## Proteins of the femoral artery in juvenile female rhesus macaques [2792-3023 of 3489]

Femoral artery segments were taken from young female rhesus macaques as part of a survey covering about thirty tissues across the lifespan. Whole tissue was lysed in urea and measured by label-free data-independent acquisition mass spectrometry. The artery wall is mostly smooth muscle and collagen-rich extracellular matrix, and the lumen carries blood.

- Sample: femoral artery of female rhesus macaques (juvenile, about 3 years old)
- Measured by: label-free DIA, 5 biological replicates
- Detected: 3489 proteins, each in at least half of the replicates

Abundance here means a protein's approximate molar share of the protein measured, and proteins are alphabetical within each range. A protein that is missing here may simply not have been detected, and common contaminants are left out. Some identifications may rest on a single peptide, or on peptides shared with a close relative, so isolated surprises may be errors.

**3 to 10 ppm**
A0A1D5Q037 (Platelet glycoprotein Ib beta chain); A0A1D5Q2M3; A0A1D5Q3A6; A0A1D5Q5P8; A0A1D5Q602; A0A1D5Q7E8; A0A1D5QHX8; A0A1D5QJU5; A0A1D5QK63; A0A1D5QLD7; A0A1D5QPV5; A0A1D5QUJ1; A0A1D5QYN4; A0A1D5QYR1; A0A1D5R1C2; A0A1D5RG25; A0A1D5RHL0.
A0A1D5RIB2; A0A1D5RK71; ALDH18A1 (Delta-1-pyrroline-5-carboxylate synthase); AMPD3 (AMP deaminase); ARMCX1 (Armadillo repeat containing X-linked 1); ASPSCR1 (ASPSCR1 tether for SLC2A4, UBX domain containing); ASRGL1 (Isoaspartyl peptidase/L-asparaginase); ASS1 (Argininosuccinate synthase); ATAD3A (ATPase family AAA domain-containing protein 3A isoform 2); AZU1 (Azurocidin); BAD (BCL2 associated agonist of cell death); BCL2L1 (Bcl-2-like protein 1); BCS1L (Mitochondrial chaperone BCS1); BNIP2 (BCL2 interacting protein 2); C11H12orf57 (Protein C10); C12orf23 (Transmembrane protein 263); CAD (Carbamoyl-phosphate synthetase 2, aspartate transcarbamylase, and dihydroorotase).
CCDC47 (PAT complex subunit CCDC47); CCDC80 (Coiled-coil domain-containing protein 80); CD163 (Scavenger receptor cysteine-rich type 1 protein M130); CDKN1B (Cyclin-dependent kinase inhibitor 1B); CGGBP1 (CGG triplet repeat-binding protein 1); COMMD3 (COMM domain-containing protein 3); COMMD7 (COMM domain containing 7); COMMD8 (COMM domain containing 8); COPZ2 (Coatomer subunit zeta); CYB5R2 (NADH-cytochrome b5 reductase); DAB2 (DAB adaptor protein 2); DIP2C (Disco-interacting protein 2 homolog C); DNAJC10 (DnaJ homolog subfamily C member 10); DNAJC11 (DnaJ heat shock protein family (Hsp40) member C11); DNAJC13 (DnaJ heat shock protein family (Hsp40) member C13); DOCK11 (Dedicator of cytokinesis 11); DOCK7 (Dedicator of cytokinesis 7).
EDC4 (Enhancer of mRNA-decapping protein 4); EGK_01275 (Acyl-coenzyme A thioesterase THEM4); EGK_01364 (PBX homeobox interacting protein 1); EGK_02838 (Ig-like domain-containing protein); EGK_05773 (Vitamin K-dependent protein C); EGK_06790 (DUF1907 domain-containing protein); EGK_07906 (Extracellular matrix protein 2); EGK_08067 (Kinesin-like protein KIF1C); EGK_14023 (Nicotinamide phosphoribosyltransferase); EGK_16083 (Heat shock 70 kDa protein 4L); EGK_17592 (Ras-like protein family member 12); EGK_17820 (Perilipin); EGK_18077 (Peptidase S1 domain-containing protein); EI24 (EI24 autophagy associated transmembrane protein); EIF2AK2 (Interferon-induced, double-stranded RNA-activated protein kinase); EIF2B3 (Translation initiation factor eIF2B subunit gamma); EOGT (EGF domain-specific O-linked N-acetylglucosamine transferase).
ERO1A (ERO1-like protein alpha); EXOC4 (Exocyst complex component Sec8); EXOC7 (Exocyst complex component 7); EXOG (Nuclease EXOG, mitochondrial); F6QYY5; F6RCZ5; F6SEH5; F6SXG0; F6T7J4; F6UQX2; F6V332; F6VAQ6; F6YYY3; F7EEB8; F7G8J6; F7GQ51; F7H2U3.
F7HGX9; F7HUG4; FECH (Ferrochelatase); FRY (FRY microtubule binding protein); FTO (Alpha-ketoglutarate-dependent dioxygenase FTO); FYCO1 (FYVE and coiled-coil domain-containing protein 1); GATM (Glycine amidinotransferase); GBF1 (Golgi-specific brefeldin A-resistance guanine nucleotide exchange factor 1); GGT1 (Gamma-glutamyltransferase 1); GNAI3 (G protein subunit alpha i3); GSK3B (Glycogen synthase kinase-3 beta); HDAC6 (Protein deacetylase HDAC6); HIKESHI (Protein Hikeshi); HINT3 (Adenosine 5'-monophosphoramidase HINT3); HSDL1 (Inactive hydroxysteroid dehydrogenase-like protein 1); HSPA13 (Heat shock 70 kDa protein 13); IL1RAP (Interleukin-1 receptor accessory protein).
INF2 (Inverted formin-2); ITGBL1 (Integrin beta-like protein 1); ITM2B (Integral membrane protein 2); JAK1 (Tyrosine-protein kinase); KANK1 (KN motif and ankyrin repeat domains 1); KIF2A (Kinesin-like protein); LIPA (Lipase); LOC100427524 (Ficolin 2); LOC106996453 (Aldo-keto reductase family 1 member B10); LOC703365 (Heterogeneous nuclear ribonucleoprotein H2); LOC712324 (COMM domain containing 4); LOC722485 (Aldo-keto reductase family 1 member C8); LRPAP1 (LDL receptor related protein associated protein 1); MAP2K3 (mitogen-activated protein kinase kinase); ME2 (Malic enzyme); MED30 (Mediator of RNA polymerase II transcription subunit 30); MPI (Mannose-6-phosphate isomerase).
MPRIP (Myosin phosphatase Rho-interacting protein); MTMR9 (Myotubularin-related protein 9); MTR (Methionine synthase); MTSS2 (MTSS I-BAR domain containing 2); MYEF2 (Myelin expression factor 2); MYO6 (Unconventional myosin-VI); NCSTN (Nicastrin); NRAS (small monomeric GTPase); NRBP1 (Nuclear receptor-binding protein); NTMT1 (N-terminal Xaa-Pro-Lys N-methyltransferase 1); NUMB (Protein numb homolog); NUP155 (Nuclear pore complex protein Nup155); OPLAH (5-oxoprolinase, ATP-hydrolysing); P82317 (Neutrophil defensin 2); PAPSS1 (Bifunctional 3'-phosphoadenosine 5'-phosphosulfate synthase 1); PCK2 (Phosphoenolpyruvate carboxykinase [GTP], mitochondrial); PDE6D (Retinal rod rhodopsin-sensitive cGMP 3',5'-cyclic phosphodiesterase subunit delta).
PDIA5 (Protein disulfide-isomerase A5); PDK2 (Protein-serine/threonine kinase); PGAM2 (Phosphoglycerate mutase); PHLDB1 (Pleckstrin homology-like domain family B member 1); PHYHIPL (Phytanoyl-CoA 2-hydroxylase interacting protein like); PHYKPL (5-phosphohydroxy-L-lysine phospho-lyase); PLCB4 (1-phosphatidylinositol 4,5-bisphosphate phosphodiesterase); PPP1R2 (Protein phosphatase 1 regulatory inhibitor subunit 2); PPP2R5D (Serine/threonine-protein phosphatase 2A 56 kDa regulatory subunit); PRX (Periaxin); PSMD10 (26S proteasome non-ATPase regulatory subunit 10); RAB12 (Ras-related protein Rab-12); RABGEF1 (Rab5 GDP/GTP exchange factor); RDH11 (NADP-retinol dehydrogenase); RHOT2 (Mitochondrial Rho GTPase); RP2 (Protein XRP2); SEC24D (SEC24 homolog D, COPII coat complex component).
SEC63 (Translocation protein SEC63 homolog); SF3A1 (Splicing factor 3A subunit 1); SH3BP5 (SH3 domain-binding protein 5); SHOC2 (Leucine-rich repeat protein SHOC-2); SLAIN2 (SLAIN motif family member 2); SLC16A3 (Solute carrier family 16 member 3); SNRPE (Small nuclear ribonucleoprotein E); SNX17 (Sorting nexin-17); SRRM1 (Serine and arginine repetitive matrix 1); SYTL2 (Synaptotagmin-like protein 2); TBCE (Tubulin-specific chaperone E); TECR (Very-long-chain enoyl-CoA reductase); THRAP3 (Thyroid hormone receptor associated protein 3); TIA1 (TIA1 cytotoxic granule associated RNA binding protein); TMOD2 (Tropomodulin 2); TP73 (Tumor protein p73); TRAPPC11 (Trafficking protein particle complex subunit 11).
TTC9C (Tetratricopeptide repeat protein 9C); UBAC1 (UBA domain containing 1); VPS13A (Vacuolar protein sorting 13 homolog A); VPS51 (Vacuolar protein sorting-associated protein 51 homolog); WASH1 (WAS protein family homolog 1); WASHC5 (WASH complex subunit 5); WDFY1 (WD repeat and FYVE domain-containing protein 1); WWC3 (WWC family member 3); ZC2HC1A (Zinc finger C2HC domain-containing protein 1A); ZMPSTE24 (CAAX prenyl protease).

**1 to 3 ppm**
A0A1D5Q629; A0A1D5QAC7; A0A1D5QCP1; A0A1D5QGJ6; A0A1D5QKS0; A0A1D5QTK4; A0A1D5QZN6; A0A1D5R4B0; A0A1D5R9F9; A0A1D5RBN3; A0A1D5RET4; AP4S1 (AP complex subunit sigma); ARFGAP3 (ADP-ribosylation factor GTPase-activating protein 3); ARHGEF10 (Rho guanine nucleotide exchange factor 10); ASCC2 (Activating signal cointegrator 1 complex subunit 2); B4GALT5 (glucosylceramide beta-1,4-galactosyltransferase); CC2D1A (Coiled-coil and C2 domain-containing protein 1A); CCNY (Cyclin Y); CFDP1 (Craniofacial development protein 1); COX19 (Cytochrome c oxidase assembly protein COX19); DNAJB5 (DnaJ heat shock protein family (Hsp40) member B5); ECI2 (Delta(3)-Delta(2)-enoyl-CoA isomerase); EGK_03648 (Letm1 RBD domain-containing protein).
EGK_14008 (Mitochondrial-processing peptidase subunit beta); EGK_19349 (Plectin); EMC3 (ER membrane protein complex subunit 3); ERC1 (ELKS/RAB6-interacting/CAST family member 1); F6REZ4; F7FA51; F7FVD5; F7HRB8; FAM162A (Protein FAM162A); GFM1 (Elongation factor G, mitochondrial); GGT5 (Glutathione hydrolase 5 proenzyme); GNPDA2 (Glucosamine-6-phosphate isomerase); GREM1 (Gremlin-1); HDDC2 (HD domain containing 2); ME3 (Malic enzyme); MRPL44 (Large ribosomal subunit protein mL44); MTM1 (Myotubularin); OARD1 (ADP-ribose glycohydrolase OARD1); PLCG1 (1-phosphatidylinositol 4,5-bisphosphate phosphodiesterase gamma); PRKD1 (Serine/threonine-protein kinase); PTGFRN (Prostaglandin F2 receptor negative regulator); SKIC3 (Superkiller complex protein 3); SMARCA2 (SWI/SNF related, matrix associated, actin dependent regulator of chromatin, subfamily a, member 2).
SNX15 (Sorting nexin-15); SPEG (Striated muscle preferentially expressed protein kinase isoform 1); SRP72 (Signal recognition particle 72); TRIM25 (E3 ubiquitin/ISG15 ligase TRIM25); VIPAS39 (Spermatogenesis-defective protein 39 homolog); VPS13C (Vacuolar protein sorting 13 homolog C).